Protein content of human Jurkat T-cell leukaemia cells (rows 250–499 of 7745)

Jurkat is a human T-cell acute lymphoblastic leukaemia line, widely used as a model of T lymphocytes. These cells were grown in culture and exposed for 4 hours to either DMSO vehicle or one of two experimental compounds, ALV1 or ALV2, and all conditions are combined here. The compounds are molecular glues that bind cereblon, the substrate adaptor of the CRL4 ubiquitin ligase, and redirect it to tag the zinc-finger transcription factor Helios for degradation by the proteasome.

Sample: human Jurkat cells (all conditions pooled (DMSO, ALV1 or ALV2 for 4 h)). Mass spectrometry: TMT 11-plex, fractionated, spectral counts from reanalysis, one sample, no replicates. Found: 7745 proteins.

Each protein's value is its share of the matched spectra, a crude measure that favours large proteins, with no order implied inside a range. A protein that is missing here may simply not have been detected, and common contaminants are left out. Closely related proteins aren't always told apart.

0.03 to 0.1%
{"Gene": "ABCF2", "Protein name": "ATP-binding cassette sub-family F member 2"}
{"Gene": "ACIN1", "Protein name": "Apoptotic chromatin condensation inducer in the nucleus"}
{"Gene": "ACOT7", "Protein name": "Cytosolic acyl coenzyme A thioester hydrolase"}
{"Gene": "ACTR2", "Protein name": "Actin-related protein 2"}
{"Gene": "ACTR3", "Protein name": "Actin-related protein 3"}
{"Gene": "AGL", "Protein name": "Glycogen debranching enzyme"}
{"Gene": "ANKHD1", "Protein name": "Ankyrin repeat and KH domain-containing protein 1"}
{"Gene": "ANP32A", "Protein name": "Acidic leucine-rich nuclear phosphoprotein 32 family member A"}
{"Gene": "ANXA1", "Protein name": "Annexin A1"}
{"Gene": "AP2A1", "Protein name": "AP-2 complex subunit alpha-1"}
{"Gene": "AP2B1", "Protein name": "AP-2 complex subunit beta"}
{"Gene": "AQR", "Protein name": "RNA helicase aquarius"}
{"Gene": "ARFGEF1", "Protein name": "Brefeldin A-inhibited guanine nucleotide-exchange protein 1"}
{"Gene": "ARHGEF1", "Protein name": "Rho guanine nucleotide exchange factor 1"}
{"Gene": "ARHGEF2", "Protein name": "Rho guanine nucleotide exchange factor 2"}
{"Gene": "ATP2A2", "Protein name": "Sarcoplasmic/endoplasmic reticulum calcium ATPase 2"}
{"Gene": "ATXN2L", "Protein name": "Ataxin-2-like protein"}
{"Gene": "BOD1L1", "Protein name": "Biorientation of chromosomes in cell division protein 1-like 1"}
{"Gene": "BPTF", "Protein name": "Nucleosome-remodeling factor subunit BPTF"}
{"Gene": "CACYBP", "Protein name": "Calcyclin-binding protein"}
{"Gene": "CANX", "Protein name": "Calnexin"}
{"Gene": "CAP1", "Protein name": "Adenylyl cyclase-associated protein 1"}
{"Gene": "CAPZA1", "Protein name": "F-actin-capping protein subunit alpha-1"}
{"Gene": "CCAR2", "Protein name": "Cell cycle and apoptosis regulator protein 2"}
{"Gene": "CDK1", "Protein name": "Cyclin-dependent kinase 1"}
{"Gene": "CENPE", "Protein name": "Centromere-associated protein E"}
{"Gene": "CHD1", "Protein name": "Chromodomain-helicase-DNA-binding protein 1"}
{"Gene": "CHD8", "Protein name": "Chromodomain-helicase-DNA-binding protein 8"}
{"Gene": "CHORDC1", "Protein name": "Cysteine and histidine-rich domain-containing protein 1"}
{"Gene": "CIT", "Protein name": "Citron Rho-interacting kinase"}
{"Gene": "CLASP2", "Protein name": "CLIP-associating protein 2"}
{"Gene": "CLIP1", "Protein name": "CAP-Gly domain-containing linker protein 1"}
{"Gene": "CNN2", "Protein name": "Calponin-2"}
{"Gene": "COPB1", "Protein name": "Coatomer subunit beta"}
{"Gene": "COPB2", "Protein name": "Coatomer subunit beta'"}
{"Gene": "COPG1", "Protein name": "Coatomer subunit gamma-1"}
{"Gene": "CTPS1", "Protein name": "CTP synthase 1"}
{"Gene": "DCTN1", "Protein name": "Dynactin subunit 1"}
{"Gene": "DDX21", "Protein name": "Nucleolar RNA helicase 2"}
{"Gene": "DDX23", "Protein name": "Probable ATP-dependent RNA helicase DDX23"}
{"Gene": "DDX6", "Protein name": "Probable ATP-dependent RNA helicase DDX6"}
{"Gene": "DHX30", "Protein name": "ATP-dependent RNA helicase DHX30"}
{"Gene": "DHX8", "Protein name": "ATP-dependent RNA helicase DHX8"}
{"Gene": "DIDO1", "Protein name": "Death-inducer obliterator 1"}
{"Gene": "DNAJA1", "Protein name": "DnaJ homolog subfamily A member 1"}
{"Gene": "DNAJC13", "Protein name": "DnaJ homolog subfamily C member 13"}
{"Gene": "DNAJC7", "Protein name": "DnaJ homolog subfamily C member 7"}
{"Gene": "DNM2", "Protein name": "Dynamin-2"}
{"Gene": "DOCK10", "Protein name": "Dedicator of cytokinesis protein 10"}
{"Gene": "DPP3", "Protein name": "Dipeptidyl peptidase 3"}
{"Gene": "EDC4", "Protein name": "Enhancer of mRNA-decapping protein 4"}
{"Gene": "EEA1", "Protein name": "Early endosome antigen 1"}
{"Gene": "EEF1B2", "Protein name": "Elongation factor 1-beta"}
{"Gene": "EHD1", "Protein name": "EH domain-containing protein 1"}
{"Gene": "EIF2A", "Protein name": "Eukaryotic translation initiation factor 2A"}
{"Gene": "EIF2S1", "Protein name": "Eukaryotic translation initiation factor 2 subunit 1"}
{"Gene": "EIF2S2", "Protein name": "Eukaryotic translation initiation factor 2 subunit 2"}
{"Gene": "EIF3D", "Protein name": "Eukaryotic translation initiation factor 3 subunit D"}
{"Gene": "EIF3E", "Protein name": "Eukaryotic translation initiation factor 3 subunit E"}
{"Gene": "EIF3I", "Protein name": "Eukaryotic translation initiation factor 3 subunit I"}
{"Gene": "EIF3L", "Protein name": "Eukaryotic translation initiation factor 3 subunit L"}
{"Gene": "EIF4A3", "Protein name": "Eukaryotic initiation factor 4A-III"}
{"Gene": "EIF5B", "Protein name": "Eukaryotic translation initiation factor 5B"}
{"Gene": "ELMO1", "Protein name": "Engulfment and cell motility protein 1"}
{"Gene": "EVL", "Protein name": "Ena/VASP-like protein"}
{"Gene": "EWSR1", "Protein name": "RNA-binding protein EWS"}
{"Gene": "EZR", "Protein name": "Ezrin"}
{"Gene": "FAM120A", "Protein name": "Constitutive coactivator of PPAR-gamma-like protein 1"}
{"Gene": "FARSA", "Protein name": "Phenylalanine--tRNA ligase alpha subunit"}
{"Gene": "FARSB", "Protein name": "Phenylalanine--tRNA ligase beta subunit"}
{"Gene": "FERMT3", "Protein name": "Fermitin family homolog 3"}
{"Gene": "FRYL", "Protein name": "Protein furry homolog-like"}
{"Gene": "FXR1", "Protein name": "RNA-binding protein FXR1"}
{"Gene": "G3BP1", "Protein name": "Ras GTPase-activating protein-binding protein 1"}
{"Gene": "G6PD", "Protein name": "Glucose-6-phosphate 1-dehydrogenase"}
{"Gene": "GARS1", "Protein name": "Glycine--tRNA ligase"}
{"Gene": "GATAD2A", "Protein name": "Transcriptional repressor p66-alpha"}
{"Gene": "GCC2", "Protein name": "GRIP and coiled-coil domain-containing protein 2"}
{"Gene": "GFPT1", "Protein name": "Glutamine--fructose-6-phosphate aminotransferase [isomerizing] 1"}
{"Gene": "GOLGA3", "Protein name": "Golgin subfamily A member 3"}
{"Gene": "GOLGA4", "Protein name": "Golgin subfamily A member 4"}
{"Gene": "GSPT1", "Protein name": "Eukaryotic peptide chain release factor GTP-binding subunit ERF3A"}
{"Gene": "GTF2I", "Protein name": "General transcription factor II-I"}
{"Gene": "GTF3C1", "Protein name": "General transcription factor 3C polypeptide 1"}
{"Gene": "H2AX", "Protein name": "Histone H2AX"}
{"Gene": "HCFC1", "Protein name": "Host cell factor 1"}
{"Gene": "HDAC1", "Protein name": "Histone deacetylase 1"}
{"Gene": "HDGF", "Protein name": "Hepatoma-derived growth factor"}
{"Gene": "HDLBP", "Protein name": "Vigilin"}
{"Gene": "HEATR1", "Protein name": "HEAT repeat-containing protein 1"}
{"Gene": "HECTD1", "Protein name": "E3 ubiquitin-protein ligase HECTD1"}
{"Gene": "HERC1", "Protein name": "Probable E3 ubiquitin-protein ligase HERC1"}
{"Gene": "HERC2", "Protein name": "E3 ubiquitin-protein ligase HERC2"}
{"Gene": "HINT1", "Protein name": "Adenosine 5'-monophosphoramidase HINT1"}
{"Gene": "HMGB2", "Protein name": "High mobility group protein B2"}
{"Gene": "HNRNPH3", "Protein name": "Heterogeneous nuclear ribonucleoprotein H3"}
{"Gene": "HNRNPUL2", "Protein name": "Heterogeneous nuclear ribonucleoprotein U-like protein 2"}
{"Gene": "HSPE1", "Protein name": "10 kDa heat shock protein, mitochondrial"}
{"Gene": "HTATSF1", "Protein name": "17S U2 SnRNP complex component HTATSF1"}
{"Gene": "HYOU1", "Protein name": "Hypoxia up-regulated protein 1"}
{"Gene": "IDH2", "Protein name": "Isocitrate dehydrogenase [NADP], mitochondrial"}
{"Gene": "IQGAP2", "Protein name": "Ras GTPase-activating-like protein IQGAP2"}
{"Gene": "KIF11", "Protein name": "Kinesin-like protein KIF11"}
{"Gene": "KIF15", "Protein name": "Kinesin-like protein KIF15"}
{"Gene": "KIF5B", "Protein name": "Kinesin-1 heavy chain"}
{"Gene": "KNL1", "Protein name": "Outer kinetochore KNL1 complex subunit KNL1"}
{"Gene": "KTN1", "Protein name": "Kinectin"}
{"Gene": "LAP3", "Protein name": "Cytosol aminopeptidase"}
{"Gene": "LARP1", "Protein name": "La-related protein 1"}
{"Gene": "LRBA", "Protein name": "Lipopolysaccharide-responsive and beige-like anchor protein"}
{"Gene": "LRRFIP1", "Protein name": "Leucine-rich repeat flightless-interacting protein 1"}
{"Gene": "LTA4H", "Protein name": "Leukotriene A-4 hydrolase"}
{"Gene": "LUC7L2", "Protein name": "Putative RNA-binding protein Luc7-like 2"}
{"Gene": "MAP4K4", "Protein name": "Mitogen-activated protein kinase kinase kinase kinase 4"}
{"Gene": "MDC1", "Protein name": "Mediator of DNA damage checkpoint protein 1"}
{"Gene": "MKI67", "Protein name": "Proliferation marker protein Ki-67"}
{"Gene": "MTREX", "Protein name": "Exosome RNA helicase MTR4"}
{"Gene": "MYBBP1A", "Protein name": "Myb-binding protein 1A"}
{"Gene": "MYL12A", "Protein name": "Myosin regulatory light chain 12A"}
{"Gene": "NAA15", "Protein name": "N-alpha-acetyltransferase 15, NatA auxiliary subunit"}
{"Gene": "NAP1L1", "Protein name": "Nucleosome assembly protein 1-like 1"}
{"Gene": "NAT10", "Protein name": "RNA cytidine acetyltransferase"}
{"Gene": "NCAPD2", "Protein name": "Condensin complex subunit 1"}
{"Gene": "NCAPG", "Protein name": "Condensin complex subunit 3"}
{"Gene": "NCOR1", "Protein name": "Nuclear receptor corepressor 1"}
{"Gene": "NIPBL", "Protein name": "Nipped-B-like protein"}
{"Gene": "NSF", "Protein name": "Vesicle-fusing ATPase"}
{"Gene": "NUP153", "Protein name": "Nuclear pore complex protein Nup153"}
{"Gene": "NUP205", "Protein name": "Nuclear pore complex protein Nup205"}
{"Gene": "NUP210", "Protein name": "Nuclear pore membrane glycoprotein 210"}
{"Gene": "NUP214", "Protein name": "Nuclear pore complex protein Nup214"}
{"Gene": "NUP93", "Protein name": "Nuclear pore complex protein Nup93"}
{"Gene": "NUP98", "Protein name": "Nuclear pore complex protein Nup98-Nup96"}
{"Gene": "P4HB", "Protein name": "Protein disulfide-isomerase"}
{"Gene": "PARK7", "Protein name": "Parkinson disease protein 7"}
{"Gene": "PBRM1", "Protein name": "Protein polybromo-1"}
{"Gene": "PCNT", "Protein name": "Pericentrin"}
{"Gene": "PDCD11", "Protein name": "Protein RRP5 homolog"}
{"Gene": "PDCD6IP", "Protein name": "Programmed cell death 6-interacting protein"}
{"Gene": "PDS5A", "Protein name": "Sister chromatid cohesion protein PDS5 homolog A"}
{"Gene": "PDS5B", "Protein name": "Sister chromatid cohesion protein PDS5 homolog B"}
{"Gene": "PHF3", "Protein name": "PHD finger protein 3"}
{"Gene": "PLCG1", "Protein name": "1-phosphatidylinositol 4,5-bisphosphate phosphodiesterase gamma-1"}
{"Gene": "PNP", "Protein name": "Purine nucleoside phosphorylase"}
{"Gene": "POLR1A", "Protein name": "DNA-directed RNA polymerase I subunit RPA1"}
{"Gene": "POLR2B", "Protein name": "DNA-directed RNA polymerase II subunit RPB2"}
{"Gene": "PPP1CA", "Protein name": "Serine/threonine-protein phosphatase PP1-alpha catalytic subunit"}
{"Gene": "PPP2CA", "Protein name": "Serine/threonine-protein phosphatase 2A catalytic subunit alpha isoform"}
{"Gene": "PPP2R1A", "Protein name": "Serine/threonine-protein phosphatase 2A 65 kDa regulatory subunit A alpha isoform"}
{"Gene": "PRKCA", "Protein name": "Protein kinase C alpha type"}
{"Gene": "PRKCSH", "Protein name": "Glucosidase 2 subunit beta"}
{"Gene": "PRMT5", "Protein name": "Protein arginine N-methyltransferase 5"}
{"Gene": "PRPF19", "Protein name": "Pre-mRNA-processing factor 19"}
{"Gene": "PRPF6", "Protein name": "Pre-mRNA-processing factor 6"}
{"Gene": "PSAT1", "Protein name": "Phosphoserine aminotransferase"}
{"Gene": "PSMA1", "Protein name": "Proteasome subunit alpha type-1"}
{"Gene": "PSMA4", "Protein name": "Proteasome subunit alpha type-4"}
{"Gene": "PSMA6", "Protein name": "Proteasome subunit alpha type-6"}
{"Gene": "PSMC2", "Protein name": "26S proteasome regulatory subunit 7"}
{"Gene": "PSMC3", "Protein name": "26S proteasome regulatory subunit 6A"}
{"Gene": "PSMC5", "Protein name": "26S proteasome regulatory subunit 8"}
{"Gene": "PSMD11", "Protein name": "26S proteasome non-ATPase regulatory subunit 11"}
{"Gene": "PSMD3", "Protein name": "26S proteasome non-ATPase regulatory subunit 3"}
{"Gene": "PSME1", "Protein name": "Proteasome activator complex subunit 1"}
{"Gene": "PTMA", "Protein name": "Prothymosin alpha"}
{"Gene": "PTPRC", "Protein name": "Receptor-type tyrosine-protein phosphatase C"}
{"Gene": "PUF60", "Protein name": "Poly(U)-binding-splicing factor PUF60"}
{"Gene": "RAD50", "Protein name": "DNA repair protein RAD50"}
{"Gene": "RAE1", "Protein name": "mRNA export factor RAE1"}
{"Gene": "RAN", "Protein name": "GTP-binding nuclear protein Ran"}
{"Gene": "RANBP1", "Protein name": "Ran-specific GTPase-activating protein"}
{"Gene": "RANGAP1", "Protein name": "Ran GTPase-activating protein 1"}
{"Gene": "RAP1GDS1", "Protein name": "Rap1 GTPase-GDP dissociation stimulator 1"}
{"Gene": "RB1", "Protein name": "Retinoblastoma-associated protein"}
{"Gene": "RBM14", "Protein name": "RNA-binding protein 14"}
{"Gene": "RBM39", "Protein name": "RNA-binding protein 39"}
{"Gene": "RCC1", "Protein name": "Regulator of chromosome condensation"}
{"Gene": "ROCK1", "Protein name": "Rho-associated protein kinase 1"}
{"Gene": "ROCK2", "Protein name": "Rho-associated protein kinase 2"}
{"Gene": "RPA1", "Protein name": "Replication protein A 70 kDa DNA-binding subunit"}
{"Gene": "RPL12", "Protein name": "Large ribosomal subunit protein uL11"}
{"Gene": "RPL17", "Protein name": "Large ribosomal subunit protein uL22"}
{"Gene": "RPLP0", "Protein name": "Large ribosomal subunit protein uL10"}
{"Gene": "RPS12", "Protein name": "Small ribosomal subunit protein eS12"}
{"Gene": "RPS15A", "Protein name": "Small ribosomal subunit protein uS8"}
{"Gene": "RPS2", "Protein name": "Small ribosomal subunit protein uS5"}
{"Gene": "RRM1", "Protein name": "Ribonucleoside-diphosphate reductase large subunit"}
{"Gene": "RTCB", "Protein name": "RNA-splicing ligase RtcB homolog"}
{"Gene": "RUVBL1", "Protein name": "RuvB-like 1"}
{"Gene": "RUVBL2", "Protein name": "RuvB-like 2"}
{"Gene": "SACS", "Protein name": "Sacsin"}
{"Gene": "SATB1", "Protein name": "DNA-binding protein SATB1"}
{"Gene": "SEC16A", "Protein name": "Protein transport protein Sec16A"}
{"Gene": "SEPTIN2", "Protein name": "Septin-2"}
{"Gene": "SEPTIN9", "Protein name": "Septin-9"}
{"Gene": "SERBP1", "Protein name": "SERPINE1 mRNA-binding protein 1"}
{"Gene": "SETD2", "Protein name": "Histone-lysine N-methyltransferase SETD2"}
{"Gene": "SF3A1", "Protein name": "Splicing factor 3A subunit 1"}
{"Gene": "SHMT2", "Protein name": "Serine hydroxymethyltransferase, mitochondrial"}
{"Gene": "SLC25A5", "Protein name": "ADP/ATP translocase 2"}
{"Gene": "SMARCA4", "Protein name": "SWI/SNF-related matrix-associated actin-dependent regulator of chromatin subfamily A member 4"}
{"Gene": "SMARCC1", "Protein name": "SWI/SNF complex subunit SMARCC1"}
{"Gene": "SMCHD1", "Protein name": "Structural maintenance of chromosomes flexible hinge domain-containing protein 1"}
{"Gene": "SNRPB", "Protein name": "Small nuclear ribonucleoprotein-associated proteins B and B'"}
{"Gene": "SNRPD2", "Protein name": "Small nuclear ribonucleoprotein Sm D2"}
{"Gene": "SPEN", "Protein name": "Msx2-interacting protein"}
{"Gene": "SRRT", "Protein name": "Serrate RNA effector molecule homolog"}
{"Gene": "SRSF1", "Protein name": "Serine/arginine-rich splicing factor 1"}
{"Gene": "SRSF2", "Protein name": "Serine/arginine-rich splicing factor 2"}
{"Gene": "SSB", "Protein name": "Lupus La protein"}
{"Gene": "ST13", "Protein name": "Hsc70-interacting protein"}
{"Gene": "STAG2", "Protein name": "Cohesin subunit SA-2"}
{"Gene": "STMN1", "Protein name": "Stathmin"}
{"Gene": "STRAP", "Protein name": "Serine-threonine kinase receptor-associated protein"}
{"Gene": "SUGT1", "Protein name": "Protein SGT1 homolog"}
{"Gene": "SUPT5H", "Protein name": "Transcription elongation factor SPT5"}
{"Gene": "SYNCRIP", "Protein name": "Heterogeneous nuclear ribonucleoprotein Q"}
{"Gene": "TALDO1", "Protein name": "Transaldolase"}
{"Gene": "TCOF1", "Protein name": "Treacle protein"}
{"Gene": "TFRC", "Protein name": "Transferrin receptor protein 1"}
{"Gene": "THOC2", "Protein name": "THO complex subunit 2"}
{"Gene": "TMPO", "Protein name": "Lamina-associated polypeptide 2, isoform alpha"}
{"Gene": "TOP2B", "Protein name": "DNA topoisomerase 2-beta"}
{"Gene": "TP53BP1", "Protein name": "TP53-binding protein 1"}
{"Gene": "TPI1", "Protein name": "Triosephosphate isomerase"}
{"Gene": "TPM4", "Protein name": "Tropomyosin alpha-4 chain"}
{"Gene": "TPT1", "Protein name": "Translationally-controlled tumor protein"}
{"Gene": "TRIP11", "Protein name": "Thyroid receptor-interacting protein 11"}
{"Gene": "TUBB4B", "Protein name": "Tubulin beta-4B chain"}
{"Gene": "TUFM", "Protein name": "Elongation factor Tu, mitochondrial"}
{"Gene": "UBA2", "Protein name": "SUMO-activating enzyme subunit 2"}
{"Gene": "UBA6", "Protein name": "Ubiquitin-like modifier-activating enzyme 6"}
{"Gene": "UBAP2L", "Protein name": "Ubiquitin-associated protein 2-like"}
{"Gene": "UBR5", "Protein name": "E3 ubiquitin-protein ligase UBR5"}
{"Gene": "UBTF", "Protein name": "Nucleolar transcription factor 1"}
{"Gene": "UGGT1", "Protein name": "UDP-glucose:glycoprotein glucosyltransferase 1"}
{"Gene": "USP24", "Protein name": "Ubiquitin carboxyl-terminal hydrolase 24"}
{"Gene": "USP9X", "Protein name": "Ubiquitin carboxyl-terminal hydrolase 9X"}
{"Gene": "UTP20", "Protein name": "Small subunit processome component 20 homolog"}
{"Gene": "UTRN", "Protein name": "Utrophin"}
{"Gene": "VDAC1", "Protein name": "Non-selective voltage-gated ion channel VDAC1"}
{"Gene": "WDHD1", "Protein name": "WD repeat and HMG-box DNA-binding protein 1"}
{"Gene": "XPO5", "Protein name": "Exportin-5"}
{"Gene": "XPO7", "Protein name": "Exportin-7"}
{"Gene": "XRN2", "Protein name": "5'-3' exoribonuclease 2"}
{"Gene": "YARS1", "Protein name": "Tyrosine--tRNA ligase, cytoplasmic"}
{"Gene": "ZAP70", "Protein name": "Tyrosine-protein kinase ZAP-70"}
{"Gene": "ZC3HAV1", "Protein name": "Zinc finger CCCH-type antiviral protein 1"}
{"Gene": "ZNF326", "Protein name": "DBIRD complex subunit ZNF326"}
{"Gene": "ZNF638", "Protein name": "Zinc finger protein 638"}